Small molecules and lipids in blood plasma of sedentary young adult female F344 rats (HILIC positive mode)

Blood plasma was taken from six-month-old female Fischer 344 rats that served as sedentary controls in an endurance-training study. For eight weeks they were placed on a stationary treadmill for 15 minutes a day, 5 days a week, to match the handling of trained rats. Polar metabolites and lipids were extracted with acetonitrile/methanol and measured by hydrophilic-interaction chromatography with positive-mode electrospray mass spectrometry.

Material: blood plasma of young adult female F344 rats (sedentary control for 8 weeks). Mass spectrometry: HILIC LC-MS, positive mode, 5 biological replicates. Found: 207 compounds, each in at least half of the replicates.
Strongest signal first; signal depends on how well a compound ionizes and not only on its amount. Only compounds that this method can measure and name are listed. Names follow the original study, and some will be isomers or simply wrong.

metabolite,detected in
Leucine,5/5
Isoleucine,5/5
Valine,5/5
Tryptophan,5/5
PC 36:2,5/5
LPC 16:0,5/5
CAR 2:0,5/5
Tyrosine,5/5
LPC 18:0,5/5
Betaine,5/5
LPC 18:2,5/5
Carnitine,5/5
LPC 20:4,5/5
ADMA,5/5
Sarcosine,5/5
SM 34:1;O2,5/5
SDMA,5/5
Phosphocholine,5/5
LPC 18:1,5/5
SM 40:1;O2,5/5
GABA,5/5
SM with a 22:1 acyl chain,5/5
N1-Methyl-2-pyridone-5-carboxamide,5/5
PC 34:3,5/5
DMGV,5/5
Creatine,5/5
SM with a 18:0 acyl chain,5/5
Glutamine,5/5
Lysine,5/5
LPC 18:3,5/5
Proline,5/5
Proline betaine,5/5
Arginine,5/5
LPC 20:3,5/5
LPC 22:6,5/5
Cer 18:1;O2/24:1,5/5
PE P-38:5,5/5
Taurine,5/5
LPC 16:1,5/5
SM 34:2;O2,5/5
PE 38:4,5/5
LPE 18:0,5/5
Bilirubin,5/5
PC 32:2,5/5
SM with a 18:1 acyl chain,5/5
Trigonelline,5/5
Choline,5/5
Phenylalanine,5/5
LPC 20:5,5/5
Glycocholic acid,5/5
PE P-40:7,5/5
SM 38:1;O2,5/5
CAR 4:0,5/5
Histidine,5/5
PC 30:0,5/5
PE P-38:6,5/5
Creatinine,5/5
2'-Deoxycytidine,5/5
PE P-36:5,5/5
Indole,5/5
PC O-36:5,5/5
Pantothenic acid,5/5
LPE 20:0,5/5
CAR 3:0,5/5
PC 34:4,5/5
LPE 16:0,5/5
CAR 16:0,5/5
Nicotinamide,5/5
3-Guanidinopropionic acid,5/5
Citrulline,5/5
PE P-38:7,5/5
LPC 14:0,5/5
Gamma-butyrobetaine,5/5
LPC 22:5,5/5
PC O-38:6,5/5
Pseudouridine,5/5
Aspartic acid,5/5
PE 36:4,5/5
Methionine,5/5
PE 34:0,5/5
Thiamine,5/5
PE 36:2,5/5
CAR 18:1,5/5
Anthranilic acid,5/5
Cytidine,5/5
1-Methylnicotinamide,5/5
N-Acetylputrescine,5/5
LPC 20:1,5/5
PE 38:6,5/5
PC P-38:7,5/5
PE 40:6,5/5
1-Methyladenosine,5/5
Allantoin,5/5
LPE 18:2,5/5
PE 34:2,5/5
LPC P-18:1,5/5
Alanine,5/5
LPE 20:4,5/5
Glycerophosphocholine,5/5
NMMA,5/5
"N6,N6,N6-Trimethyllysine",5/5
CAR 18:2,5/5
Retinol,5/5
Cer 18:1;O2/16:0,5/5
Biliverdin,5/5
CAR 5:0,5/5
Threonine,5/5
3-Methylhistidine,5/5
5-Methylcytidine,5/5
Hippuric acid,5/5
N4-Acetylcytidine,5/5
PE P-36:3,5/5
Dimethylglycine,5/5
LPE 18:1,5/5
Homocysteine,5/5
Phenylacetylglycine,5/5
CAR 14:0,5/5
CAR 26:0,5/5
5-Methylcytosine,5/5
CAR 14:1,5/5
N-Acetylornithine,5/5
CAR 4:0;OH,5/5
Ornithine,5/5
CAR 18:0,5/5
LPC 22:4,5/5
LPE 22:6,5/5
Asparagine,5/5
PE P-34:2,5/5
Uric acid,5/5
N-Acetyltryptophan,5/5
2-Aminooctanoic acid,5/5
Hydroxyproline,5/5
Pipecolic acid,5/5
LPE 18:3,5/5
PC O-34:3,5/5
Glutamic acid,5/5
Urocanic acid,5/5
LPE 20:1,5/5
LPC 24:0,5/5
PS P-36:2,5/5
N1-Acetylspermidine,5/5
Imidazolepropionic acid,5/5
PE P-34:3,5/5
Adenosine,5/5
Homoarginine,5/5
CAR 6:0,5/5
CAR 14:2,5/5
Histamine,5/5
LPC P-16:1,5/5
N-Acetylleucine,5/5
CAR 12:0,5/5
7-Methylguanine,5/5
Glycine,5/5
Inosine,5/5
Serotonin,5/5
SM with a 14:0 acyl chain,5/5
Methylimidazoleacetic acid,5/5
Sphingosine,5/5
Serine,5/5
N-Carbamoyl-beta-alanine,5/5
4-Pyridoxic acid,5/5
CAR 18:1;OH,5/5
Glycodeoxycholic acid or Glycochenodeoxycholic acid,5/5
Acisoga,5/5
Kynurenic acid,5/5
N6-Acetyllysine,5/5
CAR 20:4,5/5
Phenylacetylglutamine,5/5
N-Acetylgalactosamine,5/5
"N2,N2-Dimethylguanosine",5/5
Sphinganine,5/5
Imidazoleacetic acid,5/5
4-Aminohippuric acid,5/5
CAR 10:0,5/5
4-Acetamidobutanoic acid,5/5
N6-Methyllysine,5/5
N-Methylproline,5/5
"N6,N6-Dimethyllysine",5/5
CAR 12:1,5/5
Guanidoacetic acid,5/5
CAR 16:0;OH,5/5
Homocitrulline,5/5
Biotin,5/5
N-Lauroylglycine,5/5
Linoleoyl ethanolamide,5/5
2'-Deoxyuridine,5/5
CAR 8:0,5/5
Pro-Gly,5/5
N-Acetylphenylalanine,5/5
Putrescine,5/5
Methionine sulfoxide,5/5
Glutamyl-lysine,5/5
Anserine,5/5
N-Acetylhistamine,5/5
Hypotaurine,5/5
CAR 7:0,5/5
N-alpha-Acetylarginine,5/5
CAR 5:1,5/5
Cystine,5/5
Cortisol,4/5
N-Acetylalanine,5/5
Acetylcholine,5/5
5-Hydroxytryptophol,5/5
1-Methylguanosine,5/5
N-Acetylaspartic acid,5/5
Xanthosine,4/5
Methylguanidine,5/5

Branched-chain amino acids, tryptophan, lysophosphatidylcholines, acetylcarnitine and betaine dominate the list. Peak area in electrospray depends strongly on how well each compound ionizes, so ranks are not comparable across chemical classes.